**Srsf5 – Serine and arginine rich splicing factor 5, Cricetulus griseus**

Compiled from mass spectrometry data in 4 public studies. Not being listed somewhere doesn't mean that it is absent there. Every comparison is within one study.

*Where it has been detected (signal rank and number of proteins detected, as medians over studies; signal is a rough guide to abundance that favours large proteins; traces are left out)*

- CHO-K1GS cells: #660 of 4700 (1 study)
- CHO-K1 cells: #670 of 3700 (4 studies, 260 to 1500)

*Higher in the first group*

- temperature shift to 31 °C (24 h after shift) vs 37 °C control — monoclonal antibody-producing CHO-K1 cells grown in serum-free suspension culture — 1.6× (n=3)

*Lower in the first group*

- day 7 vs day 3 of fed-batch cultivation — CHO-K1 cells from 2 L bioreactor fed-batch cultivations — 1.7× (n=3)